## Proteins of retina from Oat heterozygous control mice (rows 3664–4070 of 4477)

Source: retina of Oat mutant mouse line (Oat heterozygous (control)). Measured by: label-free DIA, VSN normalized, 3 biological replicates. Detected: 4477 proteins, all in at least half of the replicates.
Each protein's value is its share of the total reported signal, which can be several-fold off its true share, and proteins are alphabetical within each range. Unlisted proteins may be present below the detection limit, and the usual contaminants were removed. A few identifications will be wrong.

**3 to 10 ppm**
- 2410002F23Rik RIKEN cDNA 2410002F23 gene
- Abca9 ATP-binding cassette sub-family A member 9
- Abcc1 Multidrug resistance-associated protein 1
- Abcf3 ATP-binding cassette sub-family F member 3
- Actr5 Actin-related protein 5
- Adam22 Disintegrin and metalloproteinase domain-containing protein 22
- Adgrb1 Adhesion G protein-coupled receptor B1
- Agps Alkyldihydroxyacetonephosphate synthase, peroxisomal
- Ahctf1 Protein ELYS
- Alg11 GDP-Man:Man(3)GlcNAc(2)-PP-Dol alpha-1,2-mannosyltransferase
- Alg14 UDP-N-acetylglucosamine transferase subunit ALG14
- Ankle2 Ankyrin repeat and LEM domain-containing protein 2
- Ankrd13a Ankyrin repeat domain-containing protein 13A
- App Amyloid-beta precursor protein
- Arhgap21 Rho GTPase-activating protein 21
- Arhgap24 Rho GTPase-activating protein 24
- Arpc1b Actin-related protein 2/3 complex subunit 1B
- Ash2l Set1/Ash2 histone methyltransferase complex subunit ASH2
- Aspscr1 Tether containing UBX domain for GLUT4
- Atg16l1 Autophagy-related protein 16-1
- Atl3 Atlastin-3
- B3galt6 Beta-1,3-galactosyltransferase 6
- Bax Apoptosis regulator BAX
- Bckdha 2-oxoisovalerate dehydrogenase subunit alpha, mitochondrial
- Bckdk Branched-chain alpha-ketoacid dehydrogenase kinase
- Bdh2 Dehydrogenase/reductase SDR family member 6
- Bola2 BolA-like protein 2
- Bop1 Ribosome biogenesis protein BOP1
- Brcc3 Lys-63-specific deubiquitinase BRCC36
- Brd2 Bromodomain-containing protein 2
- Brox BRO1 domain-containing protein BROX
- Brsk1 Serine/threonine-protein kinase BRSK1
- Bsdc1 BSD domain-containing protein 1
- Btbd8 BTB/POZ domain-containing protein 8
- Cabp1 Calcium-binding protein 1
- Cabp4 Calcium-binding protein 4
- Capn1 Calpain-1 catalytic subunit
- Card19 Caspase recruitment domain-containing protein 19
- Carmil2 Capping protein, Arp2/3 and myosin-I linker protein 2
- Casp6 Caspase-6
- Ccdc12 Coiled-coil domain-containing protein 12
- Ccdc186 Coiled-coil domain-containing protein 186
- Ccdc85c Coiled-coil domain-containing protein 85C
- Ccdc93 Coiled-coil domain-containing protein 93
- Ccny Cyclin-Y
- Cd81 CD81 antigen
- Cdk19 Cyclin-dependent kinase 19
- Cdk7 Cyclin-dependent kinase 7
- Cdk9 Cyclin-dependent kinase 9
- Cdkn2c Cyclin-dependent kinase 4 inhibitor C
- Cep120 Centrosomal protein of 120 kDa
- Cep290 Centrosomal protein of 290 kDa
- Cert1 Ceramide transfer protein
- Cgn Cingulin
- Chd7 Chromodomain-helicase-DNA-binding protein 7
- Chd8 Chromodomain-helicase-DNA-binding protein 8
- Chmp2a Charged multivesicular body protein 2a
- Chmp7 Charged multivesicular body protein 7
- Chtop Chromatin target of PRMT1 protein
- Clcn6 H(+)/Cl(-) exchange transporter 6
- Clstn1 Calsyntenin-1
- Cnnm4 Metal transporter CNNM4
- Cnot10 CCR4-NOT transcription complex subunit 10
- Cnot11 CCR4-NOT transcription complex subunit 11
- Cnst Consortin
- Cog2 Conserved oligomeric Golgi complex subunit 2
- Cog5 Conserved oligomeric Golgi complex subunit 5
- Cog7 Conserved oligomeric Golgi complex subunit 7
- Cog8 Conserved oligomeric Golgi complex subunit 8
- Crb2 Protein crumbs homolog 2
- Crebbp Histone lysine acetyltransferase CREBBP
- Crygb Gamma-crystallin B
- Crygc Gamma-crystallin C
- Cstf2t Cleavage stimulation factor subunit 2 tau variant
- Ctif CBP80/20-dependent translation initiation factor
- Cwc22 Pre-mRNA-splicing factor CWC22 homolog
- Cwc25 Pre-mRNA-splicing factor CWC25 homolog
- Dagla Diacylglycerol lipase-alpha
- Daglb Diacylglycerol lipase-beta
- Dennd10 DENN domain-containing protein 10
- Dgkz Diacylglycerol kinase zeta
- Dhx29 ATP-dependent RNA helicase DHX29
- Dmwd Dystrophia myotonica WD repeat-containing protein
- Dock7 Dedicator of cytokinesis protein 7
- Dpp9 Dipeptidyl peptidase 9
- Eeig1 Early estrogen-induced gene 1 protein
- Egln1 Egl nine homolog 1
- Ehbp1 EH domain-binding protein 1
- Emid1 EMI domain-containing protein 1
- Eml5 Echinoderm microtubule-associated protein-like 5
- Epdr1 Mammalian ependymin-related protein 1
- Epha5 Ephrin type-A receptor 5
- Epn3 Epsin-3
- Erbin Erbin
- Erh Enhancer of rudimentary homolog
- Ermn Ermin
- Evi5l Ecotropic viral integration site 5-like
- Evl Ena/VASP-like protein
- Exoc2 Exocyst complex component 2
- F8a1 40-kDa huntingtin-associated protein
- Fam3c Protein FAM3C
- Fam50b Protein FAM50B
- Fam91a1 Protein FAM91A1
- Fbxl16 F-box/LRR-repeat protein 16
- Fbxo6 F-box only protein 6
- Fkbp15 FK506-binding protein 15
- Flcn Folliculin
- Fnbp4 Formin-binding protein 4
- Fyn Tyrosine-protein kinase Fyn
- Gabrr1 Gamma-aminobutyric acid receptor subunit rho-1
- Ganc Neutral alpha-glucosidase C
- Gbp2 Guanylate-binding protein 2
- Gfra2 GDNF family receptor alpha-2
- Gga1 ADP-ribosylation factor-binding protein GGA1
- Ghdc GH3 domain-containing protein
- Glb1 Beta-galactosidase
- Gle1 mRNA export factor GLE1
- Golph3 Golgi phosphoprotein 3
- Golt1b Vesicle transport protein GOT1B
- Gosr1 Golgi SNAP receptor complex member 1
- Gpam Glycerol-3-phosphate acyltransferase 1, mitochondrial
- Gpatch8 G patch domain-containing protein 8
- Gpr180 Integral membrane protein GPR180
- Grid2 Glutamate receptor ionotropic, delta-2
- Grik1 Glutamate receptor ionotropic, kainate 1
- Grm1 Metabotropic glutamate receptor 1
- Gse1 Genetic suppressor element 1
- Gsg1 Germ cell-specific gene 1 protein
- Gtf3c2 General transcription factor 3C polypeptide 2
- Gulo L-gulonolactone oxidase
- H2ac1 Histone H2A
- Hace1 E3 ubiquitin-protein ligase HACE1
- Hax1 HCLS1-associated protein X-1
- Hdac3 Histone deacetylase 3
- Heca Hdc homolog, cell cycle regulator
- Hexa Beta-hexosaminidase subunit alpha
- Hexb Beta-hexosaminidase subunit beta
- Iah1 Isoamyl acetate-hydrolyzing esterase 1 homolog
- Ift25 Intraflagellar transport protein 25 homolog
- Ikbip Inhibitor of nuclear factor kappa-B kinase-interacting protein
- Inf2 Inverted formin-2
- Irgq Immunity-related GTPase family Q protein
- Itm2b Integral membrane protein 2B
- Jak1 Tyrosine-protein kinase JAK1
- Kat7 Histone acetyltransferase KAT7
- Katnb1 Katanin p80 WD40 repeat-containing subunit B1
- Kcnab2 Voltage-gated potassium channel subunit beta-2
- Kcnj10 ATP-sensitive inward rectifier potassium channel 10
- Kctd14 Potassium channel tetramerisation domain-containing 14
- Kctd16 BTB/POZ domain-containing protein KCTD16
- Kdm4b Lysine-specific demethylase 4B
- Khdrbs2 KH domain-containing, RNA-binding, signal transduction-associated protein 2
- Kif16b Kinesin-like protein KIF16B
- Lamp1 Lysosome-associated membrane glycoprotein 1
- Larp7 La-related protein 7
- Letm1 Mitochondrial proton/calcium exchanger protein
- Letmd1 LETM1 domain-containing protein 1
- Lpcat2 Lysophosphatidylcholine acyltransferase 2
- Lrch3 DISP complex protein LRCH3
- Lrrc1 Leucine-rich repeat-containing protein 1
- Lrrc20 Leucine-rich repeat-containing protein 20
- Lyst Lysosomal-trafficking regulator
- Macir Macrophage immunometabolism regulator
- Map2k7 Dual specificity mitogen-activated protein kinase kinase 7
- Map4k2 Mitogen-activated protein kinase kinase kinase kinase 2
- Mapk14 Mitogen-activated protein kinase 14
- Mars2 Methionine--tRNA ligase, mitochondrial
- Mau2 MAU2 chromatid cohesion factor homolog
- Mavs Mitochondrial antiviral-signaling protein
- Mblac1 Metallo-beta-lactamase domain-containing protein 1
- Mcee Methylmalonyl-CoA epimerase, mitochondrial
- Mdga2 MAM domain-containing glycosylphosphatidylinositol anchor protein 2
- Mdn1 Midasin
- Med23 Mediator of RNA polymerase II transcription subunit 23
- Med24 Mediator of RNA polymerase II transcription subunit 24
- Meis1 Homeobox protein Meis1
- Mfap1a Microfibrillar-associated protein 1A
- Mif4gd MIF4G domain-containing protein
- Mprip Myosin phosphatase Rho-interacting protein
- Mri1 Methylthioribose-1-phosphate isomerase
- Mrpl11 Large ribosomal subunit protein uL11m
- Mrpl23 Large ribosomal subunit protein uL23m
- Mrpl24 Large ribosomal subunit protein uL24m
- Mrpl39 Large ribosomal subunit protein mL39
- Mrpl40 Large ribosomal subunit protein mL40
- Mrpl9 Large ribosomal subunit protein bL9m
- Mrps22 Small ribosomal subunit protein mS22
- Msh3 DNA mismatch repair protein Msh3
- mt-Nd2 NADH-ubiquinone oxidoreductase chain 2
- Mtif2 Translation initiation factor IF-2, mitochondrial
- Mtmr3 Phosphatidylinositol-3,5-bisphosphate 3-phosphatase MTMR3
- Mtss1 Protein MTSS 1
- Myo1c Unconventional myosin-Ic
- Myt1 Myelin transcription factor 1
- Nacad NAC-alpha domain-containing protein 1
- Nfyb Nuclear transcription factor Y subunit beta
- Nlrx1 NLR family member X1
- Nmt2 Glycylpeptide N-tetradecanoyltransferase 2
- Nolc1 Nucleolar and coiled-body phosphoprotein 1
- Nos1 Nitric oxide synthase 1
- Nova2 RNA-binding protein Nova-2
- Npr2 Atrial natriuretic peptide receptor 2
- Nqo1 NAD(P)H dehydrogenase [quinone] 1
- Nr3c1 Glucocorticoid receptor
- Nudcd3 NudC domain-containing protein 3
- Nudt16l1 Tudor-interacting repair regulator protein
- Nup107 Nuclear pore complex protein Nup107
- Nup210 Nuclear pore membrane glycoprotein 210
- Nup43 Nucleoporin Nup43
- Ogfod1 Prolyl 3-hydroxylase OGFOD1
- Ogfr Opioid growth factor receptor
- Ogfrl1 Opioid growth factor receptor-like protein 1
- Ormdl1 ORM1-like protein 1
- Os9 Protein OS-9
- Oscp1 Protein OSCP1
- Ostf1 Osteoclast-stimulating factor 1
- Pank2 Pantothenate kinase 2, mitochondrial
- Parl Presenilin-associated rhomboid-like protein, mitochondrial
- Parp2 Poly [ADP-ribose] polymerase 2
- Pcdh7 Protocadherin 7
- Pcnx3 Pecanex-like protein 3
- Pde4dip Myomegalin
- Pde8b High affinity cAMP-specific and IBMX-insensitive 3',5'-cyclic phosphodiesterase 8B
- Pdk1 [Pyruvate dehydrogenase (acetyl-transferring)] kinase isozyme 1, mitochondrial
- Pdk2 [Pyruvate dehydrogenase (acetyl-transferring)] kinase isozyme 2, mitochondrial
- Pelo Protein pelota homolog
- Pgap1 GPI inositol-deacylase
- Pgs1 CDP-diacylglycerol--glycerol-3-phosphate 3-phosphatidyltransferase, mitochondrial
- Phf21a PHD finger protein 21A
- Phf5a PHD finger-like domain-containing protein 5A
- Phyhd1 Phytanoyl-CoA dioxygenase domain-containing protein 1
- Pi4kb Phosphatidylinositol 4-kinase beta
- Pick1 PRKCA-binding protein
- Pigo GPI ethanolamine phosphate transferase 3, catalytic subunit
- Pik3r1 Phosphatidylinositol 3-kinase regulatory subunit alpha
- Pitrm1 Presequence protease, mitochondrial
- Pja1 E3 ubiquitin-protein ligase Praja-1
- Pkn2 Serine/threonine-protein kinase N2
- Pkp2 Plakophilin-2
- Pla2g15 Lysosomal phospholipase A and acyltransferase
- Pla2r1 Secretory phospholipase A2 receptor
- Plcxd2 PI-PLC X domain-containing protein 2
- Plekhf2 Pleckstrin homology domain-containing family F member 2
- Plppr4 Phospholipid phosphatase-related protein type 4
- Pnpla8 Calcium-independent phospholipase A2-gamma
- Poglut1 Protein O-glucosyltransferase 1
- Polr2g DNA-directed RNA polymerase II subunit RPB7
- Polr3c DNA-directed RNA polymerase III subunit RPC3
- Pon2 Serum paraoxonase/arylesterase 2
- Pou2f1 POU domain, class 2, transcription factor 1
- Ppm1l Protein phosphatase 1L
- Ppp1r2 Protein phosphatase inhibitor 2
- Ppp1r8 Nuclear inhibitor of protein phosphatase 1
- Ppp6r2 Serine/threonine-protein phosphatase 6 regulatory subunit 2
- Ppt2 Lysosomal thioesterase PPT2
- Prdm8 PR domain zinc finger protein 8
- Prkaa2 5'-AMP-activated protein kinase catalytic subunit alpha-2
- Prkag1 5'-AMP-activated protein kinase subunit gamma-1
- Prorsd1 Prolyl-tRNA synthetase associated domain-containing protein 1
- Prox1 Prospero homeobox protein 1
- Prpf18 Pre-mRNA-splicing factor 18
- Prpf38b Pre-mRNA-splicing factor 38B
- Prrc1 Protein PRRC1
- Psmg1 Proteasome assembly chaperone 1
- Ptar1 Protein prenyltransferase alpha subunit repeat-containing 1
- Ptprf Receptor-type tyrosine-protein phosphatase F
- Ptprk Receptor-type tyrosine-protein phosphatase kappa
- Ptprn2 Receptor-type tyrosine-protein phosphatase N2
- Ptprs Receptor-type tyrosine-protein phosphatase S
- Q8C3W1 Uncharacterized protein C1orf198 homolog
- Q8VE95 UPF0598 protein C8orf82 homolog
- Qsox2 Sulfhydryl oxidase 2
- Rab11fip2 Rab11 family-interacting protein 2
- Rab3b Ras-related protein Rab-3B
- Rab4a Ras-related protein Rab-4A
- Rab9a Ras-related protein Rab-9A
- Rabep2 Rab GTPase-binding effector protein 2
- Rai1 Retinoic acid-induced protein 1
- Ranbp6 Ran-binding protein 6
- Rap2a Ras-related protein Rap-2a
- Rapgef4 Rap guanine nucleotide exchange factor 4
- Rax Retinal homeobox protein Rx
- Rbm12b1 RNA-binding protein 12B-A
- Rbm19 Probable RNA-binding protein 19
- Rbm33 RNA-binding protein 33
- Rbm45 RNA-binding protein 45
- Rbm4b RNA-binding protein 4B
- Rbm7 RNA-binding protein 7
- Rftn2 Raftlin-2
- Rhpn2 Rhophilin-2
- Rictor Rapamycin-insensitive companion of mTOR
- Rims2 Regulating synaptic membrane exocytosis protein 2
- Ring1 E3 ubiquitin-protein ligase RING1
- Rmnd1 Required for meiotic nuclear division protein 1 homolog
- Rnf123 E3 ubiquitin-protein ligase RNF123
- Rnf2 E3 ubiquitin-protein ligase RING2
- Rpl7l1 Large ribosomal subunit protein uL30-like 1
- Rpp38 Ribonuclease P protein subunit p38
- Rprd2 Regulation of nuclear pre-mRNA domain-containing protein 2
- Rps6ka2 Ribosomal protein S6 kinase alpha-2
- Rpusd2 Pseudouridylate synthase RPUSD2
- Rras2 Ras-related protein R-Ras2
- Rrp12 RRP12-like protein
- Rrs1 Ribosome biogenesis regulatory protein homolog
- Rtf2 Replication termination factor 2
- Ryr2 Ryanodine receptor 2
- Safb2 Scaffold attachment factor B2
- Sardh Sarcosine dehydrogenase, mitochondrial
- Sbno1 Protein strawberry notch homolog 1
- Scaf11 SR-related CTD-associated factor 11
- Scarb2 Lysosome membrane protein 2
- Scn7a Sodium channel protein type 7 subunit alpha
- Sec14l1 SEC14-like protein 1
- Sec16a Protein transport protein Sec16A
- Selenoo Protein adenylyltransferase SelO, mitochondrial
- Sema4b Semaphorin-4B
- Sez6l2 Seizure 6-like protein 2
- Sh3gl1 Endophilin-A2
- Shank2 SH3 and multiple ankyrin repeat domains protein 2
- Shoc2 Leucine-rich repeat protein SHOC-2
- Shprh E3 ubiquitin-protein ligase SHPRH
- Shroom2 Protein Shroom2
- Sigmar1 Sigma non-opioid intracellular receptor 1
- Sik3 Serine/threonine-protein kinase SIK3
- Sipa1l1 Signal-induced proliferation-associated 1-like protein 1
- Slc12a6 Solute carrier family 12 member 6
- Slc14a1 Urea transporter 1
- Slc25a51 Mitochondrial nicotinamide adenine dinucleotide transporter SLC25A51
- Slc33a1 Acetyl-coenzyme A transporter 1
- Slc39a7 Zinc transporter SLC39A7
- Slc44a1 Choline transporter-like protein 1
- Slc4a5 Electrogenic sodium bicarbonate cotransporter 4
- Slc6a13 Sodium- and chloride-dependent GABA transporter 2
- Slit2 Slit homolog 2 protein
- Smg1 Serine/threonine-protein kinase SMG1
- Smg9 Nonsense-mediated mRNA decay factor SMG9
- Snta1 Alpha-1-syntrophin
- Snx32 Sorting nexin-32
- Spice1 Spindle and centriole-associated protein 1
- Srpk1 SRSF protein kinase 1
- Srr Serine racemase
- Stac2 SH3 and cysteine-rich domain-containing protein 2
- Stim2 Stromal interaction molecule 2
- Strip1 Striatin-interacting protein 1
- Suds3 Sin3 histone deacetylase corepressor complex component SDS3
- Sult4a1 Sulfotransferase 4A1
- Surf1 Surfeit locus protein 1
- Svop Synaptic vesicle 2-related protein
- Syt7 Synaptotagmin-7
- Tab3 TGF-beta-activated kinase 1 and MAP3K7-binding protein 3
- Taf5 Transcription initiation factor TFIID subunit 5
- Taf7 Transcription initiation factor TFIID subunit 7
- Tamm41 Phosphatidate cytidylyltransferase, mitochondrial
- Tars2 Threonine--tRNA ligase, mitochondrial
- Tbce Tubulin-specific chaperone E
- Tbk1 Serine/threonine-protein kinase TBK1
- TCAIM T-cell activation inhibitor, mitochondrial
- Tcf25 Ribosome quality control complex subunit TCF25
- Tenm2 Teneurin-2
- Tfip11 Tuftelin-interacting protein 11
- Tgm2 Protein-glutamine gamma-glutamyltransferase 2
- Th Tyrosine 3-monooxygenase
- Thtpa Thiamine-triphosphatase
- Tmcc2 Transmembrane and coiled-coil domains protein 2
- Tmem106b Transmembrane protein 106B
- Tmem143 Transmembrane protein 143
- Tmem260 Protein O-mannosyl-transferase TMEM260
- Tmem38a Trimeric intracellular cation channel type A
- Tmub1 Transmembrane and ubiquitin-like domain-containing protein 1
- Tns3 Tensin-3
- Tox2 TOX high mobility group box family member 2
- Trappc6b Trafficking protein particle complex subunit 6B
- Trappc9 Trafficking protein particle complex subunit 9
- Ttc3 E3 ubiquitin-protein ligase TTC3
- Ttc33 Tetratricopeptide repeat protein 33
- Tubgcp2 Gamma-tubulin complex component 2
- Txndc16 Thioredoxin domain-containing protein 16
- Txndc17 Thioredoxin domain-containing protein 17
- Txndc9 Thioredoxin domain-containing protein 9
- Ubr1 E3 ubiquitin-protein ligase UBR1
- Ubr3 E3 ubiquitin-protein ligase UBR3
- Unc13a Protein unc-13 homolog A
- Upf2 Regulator of nonsense transcripts 2
- Usp15 Ubiquitin carboxyl-terminal hydrolase 15
- Usp24 Ubiquitin carboxyl-terminal hydrolase 24
- Usp32 Ubiquitin carboxyl-terminal hydrolase 32
- Usp34 Ubiquitin carboxyl-terminal hydrolase 34
- Vamp7 Vesicle-associated membrane protein 7
- Vamp8 Vesicle-associated membrane protein 8
- Vgf Neurosecretory protein VGF
- Vps13d Vacuolar protein sorting 13D
- Vps26c Vacuolar protein sorting-associated protein 26C
- Vtn Vitronectin
- Washc4 WASH complex subunit 4
- Wdr35 WD repeat-containing protein 35
- Wdr6 tRNA (34-2'-O)-methyltransferase regulator WDR6
- Wdtc1 WD and tetratricopeptide repeats protein 1
- Wnk1 Serine/threonine-protein kinase WNK1
- Xab2 Pre-mRNA-splicing factor SYF1
- Xpot Exportin-T
- Xrcc5 X-ray repair cross-complementing protein 5
- Yes1 Tyrosine-protein kinase Yes
- Ythdf1 YTH domain-containing family protein 1
- Zc3h14 Zinc finger CCCH domain-containing protein 14
- Zdhhc5 Palmitoyltransferase ZDHHC5
- Zfyve27 Protrudin
- Zng1 Zinc-regulated GTPase metalloprotein activator 1